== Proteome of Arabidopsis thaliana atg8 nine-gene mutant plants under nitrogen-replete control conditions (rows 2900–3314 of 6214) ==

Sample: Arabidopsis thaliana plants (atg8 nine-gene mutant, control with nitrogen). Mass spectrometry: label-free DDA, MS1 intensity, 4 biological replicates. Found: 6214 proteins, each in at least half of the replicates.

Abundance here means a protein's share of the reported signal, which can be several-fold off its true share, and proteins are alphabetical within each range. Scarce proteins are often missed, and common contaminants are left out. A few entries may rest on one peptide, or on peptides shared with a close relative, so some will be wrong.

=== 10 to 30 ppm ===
- 4CLL8 (4-coumarate--CoA ligase-like 8) [Q84P26]
- AAPT1 (Choline/ethanolaminephosphotransferase 1) [O82567]
- AATP1 (ADP,ATP carrier protein 1, chloroplastic) [Q39002]
- ABA2 (Xanthoxin dehydrogenase) [Q9C826]
- ABCC2 (ABC transporter C family member 2) [Q42093]
- ABCI20 (ABC transporter I family member 20) [Q9LZ98]
- ACA8 (Calcium-transporting ATPase 8, plasma membrane-type) [Q9LF79]
- ACLA-2 (ATP-citrate synthase alpha chain protein 2) [O22718]
- ACR3 (ACT domain-containing protein ACR3) [O49285]
- ACT (Agmatine coumaroyltransferase) [Q9FNP9]
- ACT11 (Actin-11) [P53496]
- ACX1.2 (Putative peroxisomal acyl-coenzyme A oxidase 1.2) [Q9ZQP2]
- ACX2 (Acyl-coenzyme A oxidase 2, peroxisomal) [O65201]
- ADNT1 (Mitochondrial adenine nucleotide transporter ADNT1) [O04619]
- AGD6 (Probable ADP-ribosylation factor GTPase-activating protein AGD6) [Q9M354]
- APF2 (Aspartyl protease family protein 2) [Q9LNJ3]
- APG3 (Peptide chain release factor APG3, chloroplastic) [Q8RX79]
- ARD2 (Acireductone dioxygenase 2) [Q8GXE2]
- ARD4 (Acireductone dioxygenase 4) [Q8H185]
- AT1G04530.1 (tetratricopeptide repeat 4)
- At1g05720 (Selenoprotein F) [AT1G05720]
- At1g10510 (embryo defective 2004) [AT1G10510]
- At1g13690 ((thale cress) hypothetical protein) [AT1G13690]
- At1g14450 (NADH dehydrogenase [ubiquinone] 1 beta subcomplex subunit 3-B) [Q9M9R9]
- At1g15730 (At1g15730/F7H2_7) [AT1G15730]
- At1g15860 (Defective in cullin neddylation protein) [AT1G15860]
- At1g16870 (Small ribosomal subunit protein mS29) [AT1G16870]
- AT1G19740.1 (Lon domain-containing protein 1)
- At1g21350 (At1g21350) [AT1G21350]
- At1g21630 (Arabidopsis thaliana EH domain containing protein 2) [AT1G21630]
- At1g21770 (Acyl-CoA N-acyltransferases (NAT) superfamily protein) [AT1G21770]
- At1g22330 (RRM domain-containing protein) [AT1G22330]
- At1g22660 (Polynucleotide adenylyltransferase family protein) [AT1G22660]
- At1g22800 (Putative methyltransferase At1g22800, mitochondrial) [O80543]
- At1g23180 (ARM repeat superfamily protein) [AT1G23180]
- At1g29370 (GBF-interacting protein 1 N-terminal domain-containing protein) [AT1G29370]
- At1g30300 ((thale cress) hypothetical protein) [AT1G30300]
- At1g30910 (MOSC domain-containing protein) [AT1G30910]
- At1g31160 (HISTIDINE TRIAD NUCLEOTIDE-BINDING 2) [AT1G31160]
- At1g33490 (E3 ubiquitin-protein ligase) [AT1G33490]
- At1g33810 (Uncharacterized protein) [AT1G33810]
- At1g47640 (BOS complex subunit TMEM147) [AT1G47640]
- At1g48090 (Calcium-dependent lipid-binding family protein) [AT1G48090]
- At1g51560 (CREG-like beta-barrel domain-containing protein) [AT1G51560]
- At1g52600 (Signal peptidase complex catalytic subunit SEC11) [AT1G52600]
- At1g53645 (Uncharacterized protein At1g53645) [AT1G53645]
- At1g54740 (FANTASTIC four-like protein (DUF3049)) [AT1G54740]
- At1g55450 (S-adenosyl-L-methionine-dependent methyltransferases superfamily protein) [AT1G55450]
- At1g60000 (AT1G60000 protein) [AT1G60000]
- At1g63350 (Putative disease resistance protein At1g63350) [Q9C8T9]
- At1g64650 (Molybdate-anion transporter) [AT1G64650]
- At1g65010 (Putative WEB family protein At1g65010, chloroplastic) [F4I8B9]
- At1g66080 (HIKESHI-like, HIKESHI-LIKE PROTEIN1) [AT1G66080]
- At1g69460 (Transmembrane emp24 domain-containing protein p24delta10) [Q8VY92]
- At1g72880 (AT1G72880 protein) [AT1G72880]
- At1g77122 (At1g77122) [AT1G77122]
- At1g77670 (At1g77670) [AT1G77670]
- At1g78150 ((thale cress) hypothetical protein) [AT1G78150]
- At1g78820 (EP1-like glycoprotein 1) [Q9ZVA1]
- AT2G03140.12
- At2g03420 (Uncharacterized protein At2g03420) [AT2G03420]
- At2g03820 (Nonsense-Mediated mRNA Decay 3) [AT2G03820]
- At2g07360 (TPLATE-associated SH3 domain containing protein) [AT2G07360]
- AT2G17930.1
- At2g18360 (Alpha/beta-Hydrolases superfamily protein) [AT2G18360]
- At2g18990 (Thioredoxin domain-containing protein 9 homolog) [O64628]
- At2g19790 (AP-4 complex subunit sigma) [O82201]
- At2g20020 (CRS2-associated factor 1, chloroplastic) [Q9SL79]
- At2g20490 (H/ACA ribonucleoprotein complex subunit 3-like protein) [Q93XX8]
- At2g20930 (AT2G20930 protein) [AT2G20930]
- At2g24420 (AT2G24420 protein) [AT2G24420]
- At2g25950 (PITH domain protein (DUF1000)) [AT2G25950]
- At2g31490 (At2g31490) [AT2G31490]
- At2g35605 ((thale cress) hypothetical protein) [AT2G35605]
- At2g36145 (Expressed protein) [AT2G36145]
- At2g37020 (Translin family protein) [AT2G37020]
- AT2G37970.1 (haem-binding protein 2, cytosolic heme (tetrapyrrole) binding protein 2)
- At2g39795 (Uncharacterized protein At2g39795, mitochondrial) [Q8W487]
- At2g42710 (Uncharacterized protein At2g42710) [AT2G42710]
- At2g43590 (Endochitinase At2g43590) [O24658]
- At2g43780 (At2g43780/F18O19.11) [AT2G43780]
- At2g44525 (NADH dehydrogenase [ubiquinone] 1 alpha subcomplex assembly factor 3) [AT2G44525]
- At3g02420 (AT3g02420/F16B3_5) [AT3G02420]
- At3g02740 (Peptidase A1 domain-containing protein) [AT3G02740]
- At3g03070 (NADH dehydrogenase [ubiquinone] iron-sulfur protein 6, mitochondrial) [Q9M9M6]
- At3g03270 (Hypoxia Responsive Universal Stress Protein 1) [AT3G03270]
- AT3G05000.1
- At3g07030 (Alba DNA/RNA-binding protein) [AT3G07030]
- At3g07680 (Transmembrane emp24 domain-containing protein p24beta2) [Q9S7M9]
- At3g08960 (ARM repeat superfamily protein) [AT3G08960]
- At3g10405 (At3g10405) [AT3G10405]
- At3g12080 (embryo defective 2738) [AT3G12080]
- At3g12760 (Defective in cullin neddylation protein) [AT3G12760]
- AT3G14900.1 (EMBRYO DEFECTIVE 3120)
- At3g15180 (ARM repeat superfamily protein) [AT3G15180]
- At3g15290 ((thale cress) hypothetical protein) [AT3G15290]
- At3g15410 (Leucine-rich repeat (LRR) family protein) [AT3G15410]
- At3g15610 (Serine-threonine kinase receptor-associated protein) [AT3G15610]
- At3g16230 (AT3G16230 protein) [AT3G16230]
- At3g18240 (Small ribosomal subunit protein mS35 mitochondrial conserved domain-containing protein) [AT3G18240]
- At3g18430 (Calcineurin b subunit (Protein phosphatase 2b regulatory subunit)-like protein) [AT3G18430]
- At3g18940 (Uncharacterized protein At3g18940) [AT3G18940]
- At3g19000 (2-oxoglutarate (2OG) and Fe(II)-dependent oxygenase superfamily protein) [AT3G19000]
- At3g22845 (Transmembrane emp24 domain-containing protein p24beta3) [Q9LIL4]
- At3g23620 (Ribosome production factor 2 homolog) [Q9LUG5]
- AT3G23700.1 (S1 RNA-binding ribosomal protein 1)
- At3g26460 (Major latex protein-like) [AT3G26460]
- At3g44620 (acid phosphatase) [AT3G44620]
- At3g46280 (Uncharacterized protein At3g46280) [AT3G46280]
- At3g48470 (EMBRYO DEFECTIVE 2423) [AT3G48470]
- At3g49140 (Uncharacterized protein At3g49140) [Q0WMN5]
- At3g50270 (HXXXD-type acyl-transferase family protein) [AT3G50270]
- At3g51140 (DnaJ (DUF3353)) [AT3G51140]
- At3g51660 (MIF/D-DT-like 3) [AT3G51660]
- At3g51890 (Clathrin light chain 3) [F4J5M9]
- At3g58180 (Deoxyhypusine hydroxylase) [Q94JW0]
- At3g58660 ((thale cress) hypothetical protein) [AT3G58660]
- At3g60340 (Palmitoyl-protein thioesterase 1) [AT3G60340]
- At3g61260 (Uncharacterized protein At3g61260) [Q9M2D8]
- At4g00090 (AT4g00090/F6N15_8) [AT4G00090]
- At4g03200 (Uncharacterized protein At4g03200) [AT4G03200]
- At4g04320 (Malonyl-CoA decarboxylase family protein) [AT4G04320]
- At4g05400 (At4g05400) [AT4G05400]
- At4g12590 (ER membrane protein complex subunit 3) [AT4G12590]
- At4g12790 (GPN-loop GTPase 3) [AT4G12790]
- At4g13550 (HEAT INDUCIBLE LIPASE1) [AT4G13550]
- AT4G16990.12 (RESISTANCE TO LEPTOSPHAERIA MACULANS 3, TIR-NBS16)
- At4g20150 (Excitatory amino acid transporter) [AT4G20150]
- At4g20830 (Berberine bridge enzyme-like 19) [Q9SVG4]
- At4g22300 (Probable carboxylesterase SOBER1-like) [Q8GYK2]
- At4g22380 (H/ACA ribonucleoprotein complex subunit 2) [AT4G22380]
- At4g24330 (At4g24330) [AT4G24330]
- At4g26370 (Antitermination NusB domain-containing protein) [AT4G26370]
- At4g28706 (PfkB-like carbohydrate kinase family protein) [AT4G28706]
- AT4G29260.1 (Vegetative Storage Protein 3)
- AT4G30720.1 (PIGMENT DEFECTIVE 327)
- At4g31530 (Relaxation of qH) [AT4G31530]
- At4g31810 (Small ribosomal subunit protein mS47) [Q8RXN4]
- At4g32260 (PIGMENT DEFECTIVE 334) [AT4G32260]
- At4g32930 (Uncharacterized protein) [AT4G32930]
- At4g34150 (At4g34150) [AT4G34150]
- At4g34215 (Probable carbohydrate esterase At4g34215) [Q8L9J9]
- At4g36750 (Probable NAD(P)H dehydrogenase (quinone) FQR1-like 2) [O23207]
- At4g37210 (NUCLEAR AUTOANTIGENIC SPERM PROTEIN) [AT4G37210]
- At4g38790 (ER lumen protein retaining receptor family protein) [AT4G38790]
- At5g02740 (Uncharacterized protein At5g02740) [AT5G02740]
- At5g03345 (Membrane magnesium transporter) [Q2HIM5]
- At5g03430 (FAD synthase) [AT5G03430]
- At5g03660 (Uncharacterized protein) [AT5G03660]
- At5g04710 (M18 aspartyl aminopeptidase2) [AT5G04710]
- At5g04830 ((thale cress) hypothetical protein) [AT5G04830]
- At5g05030 (Neprosin PEP catalytic domain-containing protein) [AT5G05030]
- At5g05570 (Tomosyn) [AT5G05570]
- At5g06120 (ARM repeat superfamily protein) [AT5G06120]
- At5g10630 (Super Killer 7, Hsp70 subfamily B Suppressor 1) [AT5G10630]
- At5g14680 (Adenine nucleotide alpha hydrolases-like superfamily protein) [AT5G14680]
- At5g18230 (Uncharacterized protein At5g18230) [AT5G18230]
- At5g19230 (Uncharacterized GPI-anchored protein At5g19230) [Q8GUL8]
- At5g19485 (Translation initiation factor eIF2B subunit gamma) [AT5G19485]
- At5g22480 (Zinc finger ZPR1-type domain-containing protein) [AT5G22480]
- At5g24165 ((thale cress) hypothetical protein) [AT5G24165]
- At5g24690 (Uncharacterized protein At5g24690) [AT5G24690]
- At5g28740 (Uncharacterized protein) [AT5G28740]
- At5g33406 (HAT dimerization domain-containing protein / transposase-like protein) [AT5G33406]
- At5g37710 (Alpha/beta-Hydrolases superfamily protein) [AT5G37710]
- AT5G39600.1
- At5g40690 (AT5G40690 protein) [AT5G40690]
- At5g41770 (Crooked neck protein, putative / cell cycle protein) [AT5G41770]
- AT5G42150.1
- At5g42570 (Endoplasmic reticulum transmembrane protein) [AT5G42570]
- At5g42770 ((thale cress) hypothetical protein) [AT5G42770]
- AT5G43400.1
- At5g44380 (Berberine bridge enzyme-like 24) [Q9FKV0]
- At5g46850 (Phosphatidylinositol-glycan biosynthesis class X-like protein) [AT5G46850]
- AT5G47860.1
- At5g50680 (SUMO activating enzyme 1B, ARABIDOPSIS THALIANA SUMO ACTIVATING ENZYME 1B) [AT5G50680]
- At5g52970 (Thylakoid lumenal 15.0 kDa protein 2, chloroplastic) [Q9LVV5]
- At5g53620 (DUF7725 domain-containing protein) [AT5G53620]
- At5g55530 ((thale cress) hypothetical protein) [AT5G55530]
- At5g55610 (Isopentenyl-diphosphate delta-isomerase) [AT5G55610]
- At5g58110 (AT5g58110/k21l19_90) [AT5G58110]
- AT5G64420.1
- At5g66720 (Probable protein phosphatase 2C 80) [Q9LVQ8]
- AT5G66860.1
- ATS3A (Embryo-specific protein ATS3A) [Q681K2]
- BAM5 (Beta-amylase 5) [P25853]
- BCB (Blue copper protein) [Q07488]
- BRIX1-2 (Ribosome biogenesis protein BRX1 homolog 2) [Q9C928]
- BRR2C (DExH-box ATP-dependent RNA helicase DExH14) [Q9FNQ1]
- BSK7 (Serine/threonine-protein kinase BSK7) [F4I3M3]
- CAR7 (Protein C2-DOMAIN ABA-RELATED 7) [Q9SSL1]
- CB5-A (Cytochrome b5 isoform A) [Q9FDW8]
- CHMP1B (ESCRT-related protein CHMP1B) [Q9SSM4]
- CHX17 (Cation/H(+) antiporter 17) [Q9SUQ7]
- CJD1 (Protein CHLOROPLAST J-LIKE DOMAIN 1, chloroplastic) [Q93WG3]
- CKL2 (Casein kinase 1-like protein 2) [Q9CAI5]
- CLASP (CLIP-associated protein) [Q8RWY6]
- CLH1 (Chlorophyllase-1) [O22527]
- CML42 (Calcium-binding protein CML42) [Q9SVG9]
- COG3 (Conserved oligomeric Golgi complex subunit 3) [F4HQ84]
- CP12-2 (Calvin cycle protein CP12-2, chloroplastic) [Q9LZP9]
- CPFTSY (Cell division protein FtsY homolog, chloroplastic) [O80842]
- CPK21 (Calcium-dependent protein kinase 21) [Q9ZSA2]
- CPRD49 (GDSL esterase/lipase CPRD49) [Q9SRM5]
- CSP1 (Cold shock protein 1) [O65639]
- CTPA2 (Carboxyl-terminal-processing peptidase 2, chloroplastic) [O23614]
- CURT1B (Protein CURVATURE THYLAKOID 1B, chloroplastic) [Q8LCA1]
- CXE2 (Probable carboxylesterase 2) [Q9SX78]
- CXE4 (Probable carboxylesterase 4, mitochondrial) [Q9FX93]
- CYP705A5 (Cytochrome P450 705A5) [Q9FI39]
- CYP71B28 (Cytochrome P450 71B28) [Q9SAE3]
- CYP89A9 (Cytochrome P450 89A9) [Q9SRQ1]
- DABB1 (Stress-response A/B barrel domain-containing protein DABB1) [Q9SYD8]
- DDB1B (DNA damage-binding protein 1b) [O49552]
- DHDPS1 (4-hydroxy-tetrahydrodipicolinate synthase 1, chloroplastic) [Q9LZX6]
- DLD (D-lactate dehydrogenase [cytochrome], mitochondrial) [Q94AX4]
- DPL1 (Sphingosine-1-phosphate lyase) [Q9C509]
- DRT101 (Phosphoacetylglucosamine mutase) [P57750]
- ECH (Golgi apparatus membrane protein-like protein ECHIDNA) [Q8LEK2]
- ECI3 (Enoyl-CoA delta isomerase 3) [O23300]
- ELP1 (Elongator complex protein 1) [Q9FNA4]
- EML (Embryogenesis-like protein) [Q9M9H3]
- EPSIN2 (Clathrin interactor EPSIN 2) [Q67YI9]
- ERDJ2B (DnaJ protein ERDJ2B) [F4JIN3]
- ETFA (Electron transfer flavoprotein subunit alpha, mitochondrial) [Q9C6I6]
- EXPA3 (Expansin-A3) [O80932]
- FAMT (Farnesoic acid carboxyl-O-methyltransferase) [Q9FYC4]
- FATA2 (Oleoyl-acyl carrier protein thioesterase 2, chloroplastic) [Q9SV64]
- FD1 (Ferredoxin-1, chloroplastic) [O04090]
- FD2 (Ferredoxin-2, chloroplastic) [P16972]
- FDH (3-ketoacyl-CoA synthase 10) [Q570B4]
- FHIT (Bifunctional bis(5'-adenosyl)-triphosphatase/adenylylsulfatase FHIT) [F4KEV7]
- FIS1A (Mitochondrial fission 1 protein A) [Q9M1J1]
- FKGP (Bifunctional fucokinase/GDP-fucose pyrophosphorylase) [Q9LNJ9]
- FLN1 (Fructokinase-like 1, chloroplastic) [Q9M394]
- FLN2 (Fructokinase-like 2, chloroplastic) [F4I0K2]
- FOLB2 (Dihydroneopterin aldolase 2) [Q9FM54]
- FTA (Protein farnesyltransferase/geranylgeranyltransferase type-1 subunit alpha) [Q9LX33]
- FTIP4 (FT-interacting protein 4) [Q9C8H3]
- FTSH2 (ATP-dependent zinc metalloprotease FTSH 2, chloroplastic) [O80860]
- GASA1 (Gibberellin-regulated protein 1) [P46689]
- GASA14 (Gibberellin-regulated protein 14) [Q9LFR3]
- GAUT9 (Probable galacturonosyltransferase 9) [Q9FWA4]
- GCD1 (Small ribosomal subunit protein mS75) [Q9LVA9]
- GCP2 (Gamma-tubulin complex component 2) [Q9C5H9]
- GEM (GLABRA2 expression modulator) [Q8S8F8]
- GGH2 (Gamma-glutamyl hydrolase 2) [O65355]
- GLO5 (Glycolate oxidase 3) [O49506]
- GMD1 (GDP-mannose 4,6 dehydratase 1) [Q9SNY3]
- GPT1 (Glucose-6-phosphate/phosphate translocator 1, chloroplastic) [Q9M5A9]
- GRIP (Protein GRIP) [Q8S2T0]
- GSTF3 (Glutathione S-transferase F3) [Q9SLM6]
- GSTL2 (Glutathione S-transferase L2, chloroplastic) [Q9M2W2]
- GYRA (DNA gyrase subunit A, chloroplastic/mitochondrial) [Q9CAF6]
- HCF244 (Protein HIGH CHLOROPHYLL FLUORESCENCE PHENOTYPE 244, chloroplastic) [O65502]
- HISN3 (1-(5-phosphoribosyl)-5-[(5-phosphoribosylamino)methylideneamino] imidazole-4-carboxamide isomerase HISN3, chloroplastic) [O82782]
- HMGB3 (High mobility group B protein 3) [P93047]
- HMGB4 (High mobility group B protein 4) [Q42344]
- HPCA1 (Leucine-rich repeat receptor protein kinase HPCA1) [Q8GZ99]
- INVB (Probable alkaline/neutral invertase B) [Q9SW48]
- ISE2 (DExH-box ATP-dependent RNA helicase DExH15 chloroplastic) [B9DFG3]
- JAL32 (Jacalin-related lectin 32) [O04312]
- JAL4 (Jacalin-related lectin 4) [Q9LQ31]
- KAI2 (Probable esterase KAI2) [Q9SZU7]
- KEA2 (K(+) efflux antiporter 2, chloroplastic) [O65272]
- KTI1 (Kunitz trypsin inhibitor 1) [Q39091]
- LACS8 (Long chain acyl-CoA synthetase 8) [Q9SJD4]
- LARP1A (La-related protein 1A) [Q940X9]
- LCB1 (Long chain base biosynthesis protein 1) [Q94IB8]
- LEA14 (Probable desiccation-related protein LEA14) [O03983]
- LIF2 (Heterogeneous nuclear ribonucleoprotein Q) [Q9ASP6]
- LIP2 (Octanoyltransferase LIP2, mitochondrial) [Q9SXP7]
- LPAT1 (1-acyl-sn-glycerol-3-phosphate acyltransferase LPAT1, chloroplastic) [Q8GXU8]
- LPAT2 (1-acyl-sn-glycerol-3-phosphate acyltransferase 2) [Q8LG50]
- MAMYB (Transcription factor MAMYB) [Q9ASQ2]
- MAPDA (N6-mAMP deaminase) [Q8LPL7]
- MEE23 (Monolignol oxidoreductase AtBBE-like 15) [O64743]
- MitHPPK/DHPS (Folate synthesis bifunctional protein, mitochondrial) [Q9SZV3]
- MPPalpha2 (Probable mitochondrial-processing peptidase subunit alpha-2, chloroplastic/mitochondrial) [O04308]
- MS3 (5-methyltetrahydropteroyltriglutamate--homocysteine methyltransferase 3, chloroplastic) [Q0WNZ5]
- MSBP2 (Membrane steroid-binding protein 2) [Q9M2Z4]
- MSRB1 (Peptide methionine sulfoxide reductase B1, chloroplastic) [Q9C8M2]
- MTERF4 (Transcription termination factor MTERF4, chloroplastic) [Q9ZT96]
- MTP12 (Metal tolerance protein 12) [Q9SI03]
- MURE (UDP-N-acetylmuramoyl-L-alanyl-D-glutamate--2,6-diaminopimelate ligase MurE homolog, chloroplastic) [F4I3P9]
- NCBP (Eukaryotic translation initiation factor NCBP) [Q9FK59]
- ND1 (NADH-ubiquinone oxidoreductase chain 1) [P92558]
- ND5 (NADH-ubiquinone oxidoreductase chain 5) [P29388]
- ndhJ (NAD(P)H-quinone oxidoreductase subunit J, chloroplastic) [P56754]
- NEET (CDGSH iron-sulfur domain-containing protein NEET) [Q9FLI7]
- NFD5 (Small ribosomal subunit protein mS77 (rPPR2)) [Q8LEZ4]
- NIFU1 (NifU-like protein 1, chloroplastic) [Q93W77]
- NIT2 (Nitrilase 2) [P32962]
- NLP2 (Deaminated glutathione amidase, chloroplastic/cytosolic) [Q94JV5]
- NOP2A (25S rRNA (cytosine-C(5))-methyltransferase NOP2A) [Q9FG73]
- NRPB2 (DNA-directed RNA polymerase II subunit 2) [P38420]
- NUDT19 (Nudix hydrolase 19, chloroplastic) [Q94A82]
- NUDT20 (Nudix hydrolase 20, chloroplastic) [Q8VXZ0]
- NUDT23 (Nudix hydrolase 23, chloroplastic) [P93740]
- OBAP1A (Oil body-associated protein 1A) [Q9ZVY7]
- OBGL (GTP-binding protein OBGC, chloroplastic) [Q8L7L0]
- OEP64 (Outer envelope protein 64, chloroplastic) [Q9LVH5]
- ORRM6 (Organelle RRM domain-containing protein 6, chloroplastic) [Q9FX45]
- OTU5 (OVARIAN TUMOR DOMAIN-containing deubiquitinating enzyme 5) [Q9LYC7]
- PAF2 (Proteasome subunit alpha type-1-B) [O23712]
- PAO5 (Probable polyamine oxidase 5) [Q9SU79]
- PAP12 (Fe(3+)-Zn(2+) purple acid phosphatase 12) [Q38924]
- PAS2 (Very-long-chain (3R)-3-hydroxyacyl-CoA dehydratase PASTICCINO 2) [Q8VZB2]
- PBE2 (Proteasome subunit beta type-5-B) [Q9LIP2]
- PCNA2 (Proliferating cell nuclear antigen 2) [Q9ZW35]
- PDCB1 (PLASMODESMATA CALLOSE-BINDING PROTEIN 1) [Q9FNQ2]
- PDIL5-4 (Protein disulfide-isomerase 5-4) [Q9T042]
- PFD1 (Prefoldin subunit 1) [Q94AF7]
- PFK1 (ATP-dependent 6-phosphofructokinase 1) [Q9M0F9]
- PGDH2 (D-3-phosphoglycerate dehydrogenase 2, chloroplastic) [O04130]
- PGL4 (Probable 6-phosphogluconolactonase 4) [Q9FIN1]
- PLDGAMMA1 (Phospholipase D gamma 1) [Q9T053]
- PMAT1 (Phenolic glucoside malonyltransferase 1) [Q940Z5]
- PMD2 (Peroxisomal and mitochondrial division factor 2) [Q9SHJ6]
- PME17 (Probable pectinesterase/pectinesterase inhibitor 17) [O22149]
- PNG1 (Peptide-N(4)-(N-acetyl-beta-glucosaminyl)asparagine amidase) [Q9FGY9]
- PPD1 (PsbP domain-containing protein 1, chloroplastic) [O23403]
- PPT1 (Phosphoenolpyruvate/phosphate translocator 1, chloroplastic) [Q8RXN3]
- PRA1B1 (PRA1 family protein B1) [Q9LYN0]
- PRA1B2 (PRA1 family protein B2) [Q9SIY7]
- PREP2 (Presequence protease 2, chloroplastic/mitochondrial) [Q8VY06]
- PRORP1 (Proteinaceous RNase P 1, chloroplastic/mitochondrial) [Q66GI4]
- PRP19A (Pre-mRNA-processing factor 19 homolog 1) [Q94BR4]
- PRP31 (U4/U6 small nuclear ribonucleoprotein Prp31 homolog) [Q8RXN6]
- PRS3 (Ribose-phosphate pyrophosphokinase 3, chloroplastic) [Q93Z66]
- PTAC12 (Protein PLASTID TRANSCRIPTIONALLY ACTIVE 12, chloroplastic) [F4IHY7]
- PUMPKIN (Uridylate kinase PUMPKIN, chloroplastic) [Q9LSA9]
- PUX1 (Plant UBX domain-containing protein 1) [Q9LK22]
- PUX2 (Plant UBX domain-containing protein 2) [Q9ZU93]
- QQT2 (GPN-loop GTPase QQT2) [Q8W586]
- RABA5D (Ras-related protein RABA5d) [Q9SIP0]
- RABF1 (Ras-related protein RABF1) [Q9CB01]
- RABG3A (Ras-related protein RABG3a) [Q948K8]
- RD19A (Cysteine protease RD19A) [P43296]
- REIL1 (Cytoplasmic 60S subunit biogenesis factor REI1 homolog 1) [Q8H1G5]
- RER3 (Protein RETICULATA-RELATED 3, chloroplastic) [Q9C9Z2]
- RGTB1 (Geranylgeranyl transferase type-2 subunit beta 1) [Q84J75]
- RH8 (DEAD-box ATP-dependent RNA helicase 8) [Q8RXK6]
- RHM3 (Trifunctional UDP-glucose 4,6-dehydratase/UDP-4-keto-6-deoxy-D-glucose 3,5-epimerase/UDP-4-keto-L-rhamnose-reductase RHM3) [Q9LH76]
- RHON1 (Rho-N domain-containing protein 1, chloroplastic) [Q94K75]
- RKL1 (Probable inactive receptor kinase At1g48480) [Q9LP77]
- RNC1 (Ribonuclease III domain-containing protein RNC1, chloroplastic) [Q9SZV0]
- RPA2A (Replication protein A 32 kDa subunit A) [Q9ZQ19]
- RPL12C (Large ribosomal subunit protein uL11x) [Q9FF52]
- RPL39A (Large ribosomal subunit protein eL39z/eL39x) [P51424]
- RPL39B (Large ribosomal subunit protein eL39y) [Q8L8W6]
- RPN8B (26S proteasome non-ATPase regulatory subunit 7 homolog B) [Q9C774]
- rpoC1 (DNA-directed RNA polymerase subunit beta') [P56763]
- RPS31 (Small ribosomal subunit protein bTHXc) [O80439]
- RPS9M (Small ribosomal subunit protein uS9m) [Q8L6Z4]
- RS31 (Serine/arginine-rich splicing factor RS31) [P92964]
- RS41 (Serine/arginine-rich splicing factor RS41) [P92966]
- RSZ22 (Serine/arginine-rich splicing factor RSZ22) [O81126]
- RTNLB5 (Reticulon-like protein B5) [O82352]
- SAE2 (SUMO-activating enzyme subunit 2) [Q9SJT1]
- SAL3 (Probable 3'(2'),5'-bisphosphate nucleotidase 3) [Q8GY63]
- SCAMP4 (Secretory carrier-associated membrane protein 4) [Q9C6X2]
- SCPL35 (Serine carboxypeptidase-like 35) [Q9LEY1]
- SDC (Serine decarboxylase) [Q9MA74]
- SDF2 (Stromal cell-derived factor 2-like protein) [Q93ZE8]
- SDP6 (Glycerol-3-phosphate dehydrogenase SDP6, mitochondrial) [Q9SS48]
- SDR (Tropinone reductase homolog At2g29360) [Q9ZW19]
- SEC15B (Exocyst complex component SEC15B) [F4JHH5]
- SEC221 (25.3 kDa vesicle transport protein SEC22-1) [Q94AU2]
- SEC23A (Protein transport protein SEC23 A) [Q84WV4]
- SGT1A (Protein SGT1 homolog A) [Q9SUR9]
- SH3P1 (SH3 domain-containing protein 1) [Q9C865]
- SMT3 (24-methylenesterol C-methyltransferase 3) [Q94JS4]
- SRK2D (Serine/threonine-protein kinase SRK2D) [Q39192]
- SRP19 (Signal recognition particle 19 kDa protein) [Q943Z6]
- SRP9 (Signal recognition particle 9 kDa protein) [Q9SMU7]
- STR4 (Rhodanese-like domain-containing protein 4, chloroplastic) [Q9M158]
- SWA2 (Protein SLOW WALKER 2) [F4IDC2]
- SYP71 (Syntaxin-71) [Q9SF29]
- TDX (TPR repeat-containing thioredoxin TDX) [Q8VWG7]
- TET8 (Tetraspanin-8) [Q8S8Q6]
- TIC20-II (Protein TIC 20-II, chloroplastic) [O82251]
- TIC214 (Protein TIC 214) [P56785]
- TIM13 (Mitochondrial import inner membrane translocase subunit TIM13) [Q9XH48]
- TIM22-2 (Chloroplastic import inner membrane translocase subunit TIM22-2) [Q94EH2]
- TMN1 (Transmembrane 9 superfamily member 1) [Q940G0]
- TMN7 (Transmembrane 9 superfamily member 7) [Q9LIC2]
- TOPP8 (Serine/threonine-protein phosphatase PP1 isozyme 8) [O82734]
- TPS8 (Probable alpha,alpha-trehalose-phosphate synthase [UDP-forming] 8) [Q0WUI9]
- TRS120 (Trafficking protein particle complex II-specific subunit 120 homolog) [Q9FY61]
- TRX4 (Thioredoxin H4) [Q39239]
- TSB2 (Tryptophan synthase beta chain 2, chloroplastic) [P25269]
- TUBB1 (Tubulin beta-1 chain) [P12411]
- UBA2C (UBP1-associated protein 2C) [Q9LKA4]
- UBC1 (Ubiquitin-conjugating enzyme E2 1) [P25865]
- UBC30 (Ubiquitin-conjugating enzyme E2 30) [Q9FKT3]
- UGE4 (UDP-glucose 4-epimerase 4) [Q9C7W7]
- UGT73B2 (UDP-glucosyl transferase 73B2) [Q94C57]
- UGT78D2 (Flavonol 3-O-glucosyltransferase) [Q9LFJ8]
- UGT87A2 (UDP-glycosyltransferase 87A2) [O64733]
- UKL3 (Uridine kinase-like protein 3) [Q8VYB2]
- UXS1 (UDP-glucuronic acid decarboxylase 1) [Q8VZC0]
- VAMP711 (Vesicle-associated membrane protein 711) [O49377]
- VAMP721 (Vesicle-associated membrane protein 721) [Q9ZTW3]
- VDE1 (Violaxanthin de-epoxidase, chloroplastic) [Q39249]
- VPS20.1 (Vacuolar protein sorting-associated protein 20 homolog 1) [Q8GXN6]
- VPS26B (Vacuolar protein sorting-associated protein 26B) [Q9T091]
- VPS45 (Vacuolar protein sorting-associated protein 45 homolog) [O49048]
- VPS52 (Vacuolar protein sorting-associated protein 52 A) [Q94KD3]
- VTC4 (Inositol-phosphate phosphatase) [Q9M8S8]
- WCRKC2 (Thioredoxin-like 3-2, chloroplastic) [Q8VZT6]
- WIN2 (Probable protein phosphatase 2C 59) [Q8RXV3]
- XPO1B (Protein EXPORTIN 1B) [F4IZR5]
- ZEU1 (Thymidylate kinase) [Q0WW55]
- ZFWD2 (Zinc finger CCCH domain-containing protein 63) [Q9FNZ1]